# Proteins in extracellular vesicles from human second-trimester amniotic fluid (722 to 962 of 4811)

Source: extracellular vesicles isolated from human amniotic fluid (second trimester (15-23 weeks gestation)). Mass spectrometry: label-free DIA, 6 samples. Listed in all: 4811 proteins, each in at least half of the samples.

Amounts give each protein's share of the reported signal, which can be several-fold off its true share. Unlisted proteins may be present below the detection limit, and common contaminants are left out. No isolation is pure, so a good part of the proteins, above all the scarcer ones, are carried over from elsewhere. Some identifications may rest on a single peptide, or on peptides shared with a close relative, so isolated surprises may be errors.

| rank | symbol | protein name | amount (ppm) | seen in | usual location |
| --- | --- | --- | --- | --- | --- |
| 722 | HSPA5 | Endoplasmic reticulum chaperone BiP | 91 | 6/6 | endoplasmic reticulum and melanosome |
| 723 | IGKV2-28/IGKV2D-28 | Immunoglobulin kappa variable 2-28 | 91 | 6/6 | secreted and cell membrane |
| 724 | PRSS23 | Serine protease 23 | 91 | 6/6 | secreted |
| 725 | PYGB | Glycogen phosphorylase, brain form | 91 | 6/6 |  |
| 726 | RPS23 | Small ribosomal subunit protein uS12 | 91 | 6/6 | cytoplasm and cytosol |
| 727 | RPL22 | Large ribosomal subunit protein eL22 | 90 | 6/6 | cytoplasm |
| 728 | CAPN1 | Calpain-1 catalytic subunit | 90 | 6/6 | cytoplasm and cell membrane |
| 729 | PPP2R1A | Serine/threonine-protein phosphatase 2A 65 kDa regulatory subunit A alpha isoform | 90 | 6/6 | cytoplasm and nucleus |
| 730 | GALE | UDP-glucose 4-epimerase | 90 | 6/6 |  |
| 731 | ALDH9A1 | 4-trimethylaminobutyraldehyde dehydrogenase | 90 | 6/6 | cytoplasm and cytosol |
| 732 | TSPAN6 | Tetraspanin-6 | 90 | 6/6 | membrane |
| 733 | ATP1A1 | Sodium/potassium-transporting ATPase subunit alpha-1 | 90 | 6/6 | cell membrane and basolateral cell membrane |
| 734 | APOH | Beta-2-glycoprotein 1 | 89 | 6/6 | secreted |
| 735 | LEPR | Leptin receptor | 89 | 6/6 | cell membrane and basolateral cell membrane |
| 736 | CAP1 | Adenylyl cyclase-associated protein 1 | 89 | 6/6 | cell membrane |
| 737 | FOLR1 | Folate receptor alpha | 88 | 6/6 | cell membrane and apical cell membrane |
| 738 | RNF128 | E3 ubiquitin-protein ligase RNF128 | 88 | 6/6 | cytoplasm and endomembrane system |
| 739 | CTSL | Procathepsin L | 88 | 6/6 | lysosome and apical cell membrane |
| 740 | SCPEP1 | Retinoid-inducible serine carboxypeptidase | 88 | 6/6 | secreted |
| 741 | CRYL1 | Lambda-crystallin homolog | 88 | 6/6 | cytoplasm |
| 742 | PSMC6 | 26S proteasome regulatory subunit 10B | 88 | 6/6 | cytoplasm and nucleus |
| 743 | LOXL3 | Lysyl oxidase homolog 3 | 88 | 6/6 | secreted and extracellular space |
| 744 | SNX18 | Sorting nexin-18 | 88 | 6/6 | endomembrane system and endosome membrane |
| 745 | PSMC5 | 26S proteasome regulatory subunit 8 | 88 | 6/6 | cytoplasm and nucleus |
| 746 | RAB25 | Ras-related protein Rab-25 | 87 | 6/6 | cell membrane and cytoplasmic vesicle |
| 747 | LDLR | Low-density lipoprotein receptor | 87 | 6/6 | cell membrane and membrane |
| 748 | NAMPT | Nicotinamide phosphoribosyltransferase | 87 | 6/6 | nucleus and cytoplasm |
| 749 | SELENBP1 | Methanethiol oxidase | 87 | 6/6 | nucleus and cytoplasm |
| 750 | C1R | Complement C1r subcomponent | 86 | 6/6 | secreted and cell surface |
| 751 | CAPZA2 | F-actin-capping protein subunit alpha-2 | 86 | 6/6 |  |
| 752 | CLDN3 | Claudin-3 | 86 | 6/6 | cell junction and tight junction |
| 753 | TXN | Thioredoxin | 86 | 6/6 | nucleus and cytoplasm |
| 754 | ACP2 | Lysosomal acid phosphatase | 86 | 6/6 | lysosome |
| 755 | CLCN5 | H(+)/Cl(-) exchange transporter 5 | 86 | 6/6 | Golgi and endosome membrane |
| 756 | FUCA1 | Tissue alpha-L-fucosidase | 85 | 6/6 | lysosome |
| 757 | ADGRG7 | Adhesion G-protein coupled receptor G7 | 85 | 6/6 | membrane |
| 758 | CD81 | CD81 antigen | 85 | 6/6 | cell membrane and basolateral cell membrane |
| 759 | ATIC | Bifunctional purine biosynthesis protein ATIC | 85 | 6/6 | cytoplasm and cytosol |
| 760 | MPST | 3-mercaptopyruvate sulfurtransferase | 85 | 6/6 | cytoplasm and mitochondrion |
| 761 | CCT5 | T-complex protein 1 subunit epsilon | 85 | 6/6 | cytoplasm and cytoskeleton |
| 762 | ARPC3 | Actin-related protein 2/3 complex subunit 3 | 84 | 6/6 | cytoplasm and cytoskeleton |
| 763 | EIF4A2 | Eukaryotic initiation factor 4A-II | 84 | 6/6 |  |
| 764 | GNG12 | Guanine nucleotide-binding protein G(I)/G(S)/G(O) subunit gamma-12 | 84 | 6/6 | cell membrane |
| 765 | CAPS | Calcyphosin | 84 | 6/6 | cytoplasm |
| 766 | VPS35 | Vacuolar protein sorting-associated protein 35 | 84 | 6/6 | cytoplasm and membrane |
| 767 | CHST14 | Carbohydrate sulfotransferase 14 | 84 | 6/6 | Golgi |
| 768 | MYO6 | Unconventional myosin-VI | 84 | 6/6 | Golgi and nucleus |
| 769 | VTCN1 | V-set domain-containing T-cell activation inhibitor 1 | 84 | 6/6 | cell membrane |
| 770 | DHX9 | ATP-dependent RNA helicase A | 84 | 6/6 | nucleus and nucleoplasm |
| 771 | MBP | Myelin basic protein | 84 | 6/6 | myelin membrane and nucleus |
| 772 | SEPTIN9 | Septin-9 | 84 | 6/6 | cytoplasm and cytoskeleton |
| 773 | RPS18 | Small ribosomal subunit protein uS13 | 83 | 6/6 | cytoplasm |
| 774 | SLC5A6 | Sodium-dependent multivitamin transporter | 83 | 6/6 | cell membrane and apical cell membrane |
| 775 | PRKAR2A | cAMP-dependent protein kinase type II-alpha regulatory subunit | 83 | 6/6 | cytoplasm and cell membrane |
| 776 | PSMC2 | 26S proteasome regulatory subunit 7 | 83 | 6/6 | cytoplasm |
| 777 | ARHGEF18 | Rho guanine nucleotide exchange factor 18 | 83 | 6/6 | cytoplasm and cytoskeleton |
| 778 | RARS1 | Arginine--tRNA ligase, cytoplasmic | 83 | 6/6 | cytoplasm and cytosol |
| 779 | ABCC2 | ATP-binding cassette sub-family C member 2 | 83 | 6/6 | apical cell membrane |
| 780 | SLC26A2 | Sulfate transporter | 83 | 6/6 | cell membrane and apical cell membrane |
| 781 | AKR1B1 | Aldo-keto reductase family 1 member B1 | 83 | 6/6 | cytoplasm |
| 782 | ACTN4 | Alpha-actinin-4 | 82 | 6/6 | nucleus and cytoplasm |
| 783 | ARPC1A | Actin-related protein 2/3 complex subunit 1A | 82 | 6/6 | cytoplasm and cytoskeleton |
| 784 | DARS1 | Aspartate--tRNA ligase, cytoplasmic | 82 | 6/6 | cytoplasm and cytosol |
| 785 | IGLV3-21 | Immunoglobulin lambda variable 3-21 | 82 | 6/6 | secreted and cell membrane |
| 786 | LAMB3 | Laminin subunit beta-3 | 82 | 6/6 | secreted and extracellular space |
| 787 | GSS | Glutathione synthetase | 82 | 6/6 |  |
| 788 | MMP19 | Matrix metalloproteinase-19 | 82 | 6/6 | secreted and extracellular space |
| 789 | SRC | Proto-oncogene tyrosine-protein kinase Src | 82 | 6/6 | cell membrane and mitochondrion |
| 790 | IGLV3-10 | Immunoglobulin lambda variable 3-10 | 81 | 6/6 | secreted and cell membrane |
| 791 | SELENOP | Selenoprotein P | 81 | 6/6 | secreted |
| 792 | BPIFB4 | BPI fold-containing family B member 4 | 81 | 6/6 | secreted and cytoplasm |
| 793 | TUBA4A | Tubulin alpha-4A chain | 81 | 6/6 | cytoplasm and cytoskeleton |
| 794 | P4HA2 | Prolyl 4-hydroxylase subunit alpha-2 | 81 | 6/6 | endoplasmic reticulum |
| 795 | S100A16 | Protein S100-A16 | 81 | 6/6 | nucleus and nucleolus |
| 796 | TMEM30A | Cell cycle control protein 50A | 81 | 6/6 | membrane and cell membrane |
| 797 | MMP23B | Matrix metalloproteinase-23 | 81 | 6/6 | endoplasmic reticulum and membrane |
| 798 | PPP1CC | Serine/threonine-protein phosphatase PP1-gamma catalytic subunit | 81 | 6/6 | cytoplasm and nucleus |
| 799 | IGHV1-46 | Immunoglobulin heavy variable 1-46 | 81 | 6/6 | secreted and cell membrane |
| 800 | SLC1A1 | Excitatory amino acid transporter 3 | 81 | 6/6 | cell membrane and apical cell membrane |
| 801 | SEPTIN7 | Septin-7 | 81 | 6/6 | cytoplasm and chromosome |
| 802 | MUC6 | Mucin-6 | 80 | 6/6 | secreted |
| 803 | COPB1 | Coatomer subunit beta | 80 | 6/6 | cytoplasm and Golgi |
| 804 | VPS4A | Vacuolar protein sorting-associated protein 4A | 80 | 6/6 | late endosome membrane and midbody |
| 805 | IGLV2-8 | Immunoglobulin lambda variable 2-8 | 80 | 6/6 | secreted and cell membrane |
| 806 | ATP6V1B2 | V-type proton ATPase subunit B, brain isoform | 80 | 6/6 | apical cell membrane and melanosome |
| 807 | BASP1 | Brain acid soluble protein 1 | 80 | 6/6 | cell membrane and cell projection |
| 808 | RPL26 | Large ribosomal subunit protein uL24 | 80 | 6/6 | cytoplasm |
| 809 | PRL | Prolactin | 80 | 6/6 | secreted |
| 810 | MXRA5 | Matrix-remodeling-associated protein 5 | 79 | 6/6 | secreted |
| 811 | UPK2 | Uroplakin-2 | 79 | 6/6 | cell membrane |
| 812 | KPNB1 | Importin subunit beta-1 | 79 | 6/6 | cytoplasm and nucleus |
| 813 | LEFTY2 | Left-right determination factor 2 | 79 | 6/6 | secreted |
| 814 | CSK | Tyrosine-protein kinase CSK | 79 | 6/6 | cytoplasm and cell membrane |
| 815 | RAB1A | Ras-related protein Rab-1A | 79 | 6/6 | Golgi and endoplasmic reticulum |
| 816 | RALB | Ras-related protein Ral-B | 79 | 6/6 | cell membrane and midbody |
| 817 | PFKP | ATP-dependent 6-phosphofructokinase, platelet type | 79 | 6/6 | cytoplasm |
| 818 | PACSIN2 | Protein kinase C and casein kinase substrate in neurons protein 2 | 79 | 6/6 | cytoplasm and cytoskeleton |
| 819 | LMAN2 | Vesicular integral-membrane protein VIP36 | 79 | 6/6 | endoplasmic reticulum and Golgi |
| 820 | LIPH | Lipase member H | 79 | 6/6 | secreted and cell membrane |
| 821 | IL1RL1 | Interleukin-1 receptor-like 1 | 79 | 6/6 | cell membrane and secreted |
| 822 | RPL12 | Large ribosomal subunit protein uL11 | 78 | 6/6 | cytoplasm |
| 823 | IGHV5-10-1 | Immunoglobulin heavy variable 5-10-1 | 78 | 6/6 | secreted and cell membrane |
| 824 | ITIH5 | Inter-alpha-trypsin inhibitor heavy chain H5 | 78 | 6/6 | secreted |
| 825 | S100A9 | Protein S100-A9 | 78 | 6/6 | secreted and cytoplasm |
| 826 | HYOU1 | Hypoxia up-regulated protein 1 | 78 | 6/6 | endoplasmic reticulum |
| 827 | PPIC | Peptidyl-prolyl cis-trans isomerase C | 78 | 6/6 | cytoplasm |
| 828 | C1RL | Complement C1r subcomponent-like protein | 78 | 6/6 | secreted |
| 829 | AP2B1 | AP-2 complex subunit beta | 77 | 6/6 | cell membrane and membrane |
| 830 | SLC5A12 | Sodium-coupled monocarboxylate transporter 2 | 77 | 6/6 | apical cell membrane |
| 831 | AHNAK | Neuroblast differentiation-associated protein AHNAK | 77 | 6/6 | nucleus |
| 832 | KIF20B | Kinesin-like protein KIF20B | 77 | 6/6 | nucleus and cytoplasm |
| 833 | DSTN | Destrin | 77 | 6/6 |  |
| 834 | UBE2D2 | Ubiquitin-conjugating enzyme E2 D2 | 77 | 6/6 |  |
| 835 | AGR3 | Anterior gradient protein 3 | 77 | 6/6 | endoplasmic reticulum |
| 836 | PTK7 | Inactive tyrosine-protein kinase 7 | 76 | 6/6 | membrane and cell junction |
| 837 | PCYOX1 | Prenylcysteine oxidase 1 | 76 | 6/6 | lysosome |
| 838 | JCHAIN | Immunoglobulin J chain | 76 | 6/6 | secreted |
| 839 | OAF | Out at first protein homolog | 76 | 6/6 |  |
| 840 | NAPRT | Nicotinate phosphoribosyltransferase | 76 | 6/6 | cytoplasm and cytosol |
| 841 | NCKAP1 | Nck-associated protein 1 | 76 | 6/6 | cell membrane and cell projection |
| 842 | IGF2R | Cation-independent mannose-6-phosphate receptor | 76 | 6/6 | Golgi and endosome membrane |
| 843 | CALML4 | Calmodulin-like protein 4 | 76 | 6/6 | cell projection and microvillus |
| 844 | HEBP1 | Heme-binding protein 1 | 76 | 6/6 | cytoplasm |
| 845 | CEACAM7 | Cell adhesion molecule CEACAM7 | 76 | 6/6 | cell membrane and apical cell membrane |
| 846 | GUSB | Beta-glucuronidase | 76 | 6/6 | lysosome |
| 847 | VPS25 | Vacuolar protein-sorting-associated protein 25 | 76 | 6/6 | cytoplasm and endosome membrane |
| 848 | CDH1 | Cadherin-1 | 76 | 6/6 | cell junction and adherens junction |
| 849 | IGHV1-18 | Immunoglobulin heavy variable 1-18 | 76 | 6/6 | secreted and cell membrane |
| 850 | COPB2 | Coatomer subunit beta' | 75 | 6/6 | cytoplasm and cytosol |
| 851 | USH1C | Harmonin | 75 | 6/6 | cytoplasm and cytosol |
| 852 | APOC3 | Apolipoprotein C-III | 75 | 6/6 | secreted |
| 853 | PCBP1 | Poly(rC)-binding protein 1 | 75 | 6/6 | nucleus and cytoplasm |
| 854 | ATP11A | Phospholipid-transporting ATPase IH | 75 | 6/6 | cell membrane and early endosome |
| 855 | HNRNPC | Heterogeneous nuclear ribonucleoproteins C1/C2 | 75 | 6/6 | nucleus |
| 856 | MMRN2 | Multimerin-2 | 75 | 6/6 | secreted and extracellular space |
| 857 | PLEC | Plectin | 75 | 6/6 | cytoplasm and cytoskeleton |
| 858 | S100P | Protein S100-P | 74 | 6/6 | nucleus and cytoplasm |
| 859 | FUT3 | 3-galactosyl-N-acetylglucosaminide 4-alpha-L-fucosyltransferase FUT3 | 74 | 6/6 | Golgi |
| 860 | CDHR5 | Cadherin-related family member 5 | 74 | 6/6 | apical cell membrane and cell projection |
| 861 | TINAGL1 | Tubulointerstitial nephritis antigen-like | 74 | 6/6 | secreted |
| 862 | KLKB1 | Plasma kallikrein | 73 | 6/6 | secreted |
| 863 | P0DOX3 | Immunoglobulin delta heavy chain | 73 | 6/6 | secreted and cell membrane |
| 864 | ADGRL2 | Adhesion G protein-coupled receptor L2 | 73 | 6/6 | postsynaptic cell membrane |
| 865 | AP2A2 | AP-2 complex subunit alpha-2 | 73 | 6/6 | cell membrane and membrane |
| 866 | PSG3 | Pregnancy-specific beta-1-glycoprotein 3 | 73 | 6/6 | secreted |
| 867 | CTSB | Cathepsin B | 73 | 6/6 | lysosome and melanosome |
| 868 | TKFC | Triokinase/FMN cyclase | 72 | 6/6 |  |
| 869 | ITIH1 | Inter-alpha-trypsin inhibitor heavy chain H1 | 72 | 6/6 | secreted |
| 870 | ACTR1A | Alpha-centractin | 72 | 6/6 | cytoplasm and cytoskeleton |
| 871 | SEMA4B | Semaphorin-4B | 72 | 6/6 | membrane |
| 872 | GPD1 | Glycerol-3-phosphate dehydrogenase [NAD(+)], cytoplasmic | 72 | 6/6 | cytoplasm |
| 873 | BRD10 | Uncharacterized bromodomain-containing protein 10 | 72 | 6/6 | nucleus |
| 874 | HELZ2 | 3'-5' exoribonuclease HELZ2 | 72 | 5/6 | cytoplasm |
| 875 | ATP1B1 | Sodium/potassium-transporting ATPase subunit beta-1 | 72 | 6/6 | cell membrane and apical cell membrane |
| 876 | ESD | S-formylglutathione hydrolase | 72 | 6/6 | cytoplasm and cytoplasmic vesicle |
| 877 | HGS | Hepatocyte growth factor-regulated tyrosine kinase substrate | 71 | 6/6 | cytoplasm and early endosome membrane |
| 878 | DNM2 | Dynamin-2 | 71 | 6/6 | cytoplasm and cytoskeleton |
| 879 | AP2S1 | AP-2 complex subunit sigma | 71 | 6/6 | cell membrane and membrane |
| 880 | NAPA | Alpha-soluble NSF attachment protein | 71 | 6/6 | cell membrane |
| 881 | SPPL2A | Signal peptide peptidase-like 2A | 71 | 6/6 | late endosome membrane and lysosome |
| 882 | ADAMTSL4 | ADAMTS-like protein 4 | 71 | 6/6 | secreted and extracellular space |
| 883 | PRDX2 | Peroxiredoxin-2 | 71 | 6/6 | cytoplasm |
| 884 | SERPINA5 | Plasma serine protease inhibitor | 71 | 6/6 | secreted and extracellular space |
| 885 | RPL34 | Large ribosomal subunit protein eL34 | 71 | 6/6 | cytoplasm and cytosol |
| 886 | ENPP1 | Ectonucleotide pyrophosphatase/phosphodiesterase family member 1 | 71 | 6/6 | cell membrane and basolateral cell membrane |
| 887 | CHRD | Chordin | 70 | 6/6 | secreted |
| 888 | DDT | D-dopachrome decarboxylase | 70 | 6/6 | cytoplasm |
| 889 | UBE2N | Ubiquitin-conjugating enzyme E2 N | 70 | 6/6 | nucleus and cytoplasm |
| 890 | PSMD13 | 26S proteasome non-ATPase regulatory subunit 13 | 70 | 6/6 |  |
| 891 | RBP4 | Retinol-binding protein 4 | 69 | 6/6 | secreted |
| 892 | UGDH | UDP-glucose 6-dehydrogenase | 69 | 6/6 |  |
| 893 | SEMA3B | Semaphorin-3B | 69 | 6/6 | secreted and endoplasmic reticulum |
| 894 | TGFBR3 | Transforming growth factor beta receptor type 3 | 69 | 6/6 | cell membrane and secreted |
| 895 | B3GNT3 | N-acetyllactosaminide beta-1,3-N-acetylglucosaminyltransferase 3 | 69 | 6/6 | Golgi |
| 896 | SERPINA6 | Corticosteroid-binding globulin | 69 | 6/6 | secreted |
| 897 | MAN2A1 | Alpha-mannosidase 2 | 69 | 6/6 | Golgi |
| 898 | IGLV3-25 | Immunoglobulin lambda variable 3-25 | 69 | 6/6 | secreted and cell membrane |
| 899 | RPL15 | Large ribosomal subunit protein eL15 | 68 | 6/6 | cytoplasm |
| 900 | RPL18 | Large ribosomal subunit protein eL18 | 68 | 6/6 | cytoplasm and cytosol |
| 901 | EPCAM | Epithelial cell adhesion molecule | 68 | 6/6 | lateral cell membrane and cell junction |
| 902 | ATP6V1A | V-type proton ATPase catalytic subunit A | 68 | 6/6 | cytoplasm and cytosol |
| 903 | RPL7 | Large ribosomal subunit protein uL30 | 68 | 6/6 | cytoplasm |
| 904 | FBLN5 | Fibulin-5 | 68 | 6/6 | secreted and extracellular space |
| 905 | CHMP2B | Charged multivesicular body protein 2b | 68 | 6/6 | cytoplasm and cytosol |
| 906 | BPGM | Bisphosphoglycerate mutase | 68 | 6/6 |  |
| 907 | RPL4 | Large ribosomal subunit protein uL4 | 67 | 6/6 | cytoplasm |
| 908 | TARS1 | Threonine--tRNA ligase 1, cytoplasmic | 67 | 6/6 | cytoplasm |
| 909 | TSPAN13/TSPAN31 | Tetraspanin-13 | 67 | 6/6 | membrane |
| 910 | SERPINA10 | Protein Z-dependent protease inhibitor | 67 | 6/6 | secreted |
| 911 | GFUS | GDP-L-fucose synthase | 67 | 6/6 |  |
| 912 | RAB10 | Ras-related protein Rab-10 | 67 | 6/6 | cytoplasmic vesicle membrane and Golgi |
| 913 | CPQ | Carboxypeptidase Q | 67 | 6/6 | endoplasmic reticulum and Golgi |
| 914 | GSTT1 | Glutathione S-transferase theta-1 | 67 | 6/6 | cytoplasm |
| 915 | TOM1L1 | TOM1-like protein 1 | 67 | 6/6 | Golgi and endosome membrane |
| 916 | IGLV1-36 | Immunoglobulin lambda variable 1-36 | 66 | 5/6 | secreted and cell membrane |
| 917 | GNAI1 | Guanine nucleotide-binding protein G(i) subunit alpha-1 | 66 | 6/6 | nucleus and cytoplasm |
| 918 | ITGB6 | Integrin beta-6 | 66 | 6/6 | cell membrane and cell junction |
| 919 | OLA1 | Obg-like ATPase 1 | 66 | 6/6 | cytoplasm and nucleus |
| 920 | AZGP1 | Zinc-alpha-2-glycoprotein | 66 | 6/6 | secreted |
| 921 | HBE1 | Hemoglobin subunit epsilon | 66 | 6/6 |  |
| 922 | MEGF8 | Multiple epidermal growth factor-like domains protein 8 | 66 | 6/6 | membrane |
| 923 | IGKV1-39/IGKV1D-39 | Immunoglobulin kappa variable 1-39 | 66 | 6/6 | secreted and cell membrane |
| 924 | RAB14 | Ras-related protein Rab-14 | 66 | 6/6 | recycling endosome and early endosome membrane |
| 925 | CAMK2D | Calcium/calmodulin-dependent protein kinase type II subunit delta | 65 | 6/6 | cell membrane and sarcolemma |
| 926 | ANGPTL3 | Angiopoietin-related protein 3 | 65 | 6/6 | secreted and cell projection |
| 927 | RPS2 | Small ribosomal subunit protein uS5 | 65 | 6/6 | cytoplasm and nucleus |
| 928 | DDX39A | ATP-dependent RNA helicase DDX39A | 65 | 6/6 | nucleus and cytoplasm |
| 929 | F5 | Coagulation factor V | 65 | 6/6 | secreted |
| 930 | SERPINB8 | Serpin B8 | 65 | 6/6 | cytoplasm |
| 931 | PSMD11 | 26S proteasome non-ATPase regulatory subunit 11 | 65 | 6/6 | nucleus and cytoplasm |
| 932 | XRCC6 | X-ray repair cross-complementing protein 6 | 65 | 6/6 | nucleus and chromosome |
| 933 | SERPINB5 | Serpin B5 | 64 | 6/6 | secreted and extracellular space |
| 934 | RENBP | N-acylglucosamine 2-epimerase | 64 | 6/6 |  |
| 935 | TACSTD2 | Tumor-associated calcium signal transducer 2 | 64 | 6/6 | membrane |
| 936 | DBI | Acyl-CoA-binding protein | 64 | 6/6 | endoplasmic reticulum and Golgi |
| 937 | KIF12 | Kinesin-like protein KIF12 | 64 | 6/6 | cytoplasm and cytoskeleton |
| 938 | UMOD | Uromodulin | 64 | 6/6 | apical cell membrane and basolateral cell membrane |
| 939 | P4HA1 | Prolyl 4-hydroxylase subunit alpha-1 | 64 | 6/6 | endoplasmic reticulum |
| 940 | MXRA8 | Matrix remodeling-associated protein 8 | 64 | 6/6 | cell membrane and cell junction |
| 941 | MSN | Moesin | 64 | 6/6 | cell membrane and cytoplasm |
| 942 | CHMP4C | Charged multivesicular body protein 4c | 63 | 6/6 | cytoplasm and cytosol |
| 943 | SERPINB1 | Leukocyte elastase inhibitor | 63 | 6/6 | secreted and cytoplasm |
| 944 | EPS8L1 | Epidermal growth factor receptor kinase substrate 8-like protein 1 | 63 | 6/6 | cytoplasm |
| 945 | REN | Renin | 63 | 6/6 | secreted and membrane |
| 946 | MYO1B | Unconventional myosin-Ib | 63 | 6/6 |  |
| 947 | LITAF | Lipopolysaccharide-induced tumor necrosis factor-alpha factor | 63 | 6/6 | cytoplasm and nucleus |
| 948 | ALDOB | Fructose-bisphosphate aldolase B | 63 | 6/6 | cytoplasm and cytosol |
| 949 | ATP5F1A | ATP synthase F(1) complex subunit alpha, mitochondrial | 63 | 6/6 | mitochondrion and cell membrane |
| 950 | SYNGR2 | Synaptogyrin-2 | 63 | 6/6 | cytoplasmic vesicle membrane and cytoplasmic vesicle |
| 951 | GDF6 | Growth/differentiation factor 6 | 63 | 6/6 | secreted |
| 952 | RPS13 | Small ribosomal subunit protein uS15 | 63 | 6/6 | cytoplasm and nucleus |
| 953 | MITD1 | MIT domain-containing protein 1 | 63 | 6/6 | late endosome membrane and midbody |
| 954 | P3H1 | Prolyl 3-hydroxylase 1 | 63 | 6/6 | endoplasmic reticulum and secreted |
| 955 | GNS | N-acetylglucosamine-6-sulfatase | 62 | 6/6 | lysosome |
| 956 | PLB1 | Phospholipase B1, membrane-associated | 62 | 6/6 | apical cell membrane |
| 957 | C18orf63 | Uncharacterized protein C18orf63 | 62 | 6/6 |  |
| 958 | SLC1A5 | Neutral amino acid transporter B(0) | 62 | 6/6 | cell membrane and melanosome |
| 959 | PROM2 | Prominin-2 | 62 | 6/6 | apical cell membrane and basolateral cell membrane |
| 960 | PREP | Prolyl endopeptidase | 62 | 6/6 | cytoplasm |
| 961 | IGKV6-21 | Immunoglobulin kappa variable 6-21 | 62 | 6/6 | secreted and cell membrane |
| 962 | GCA | Grancalcin | 62 | 6/6 | cytoplasm and cytoplasmic granule membrane |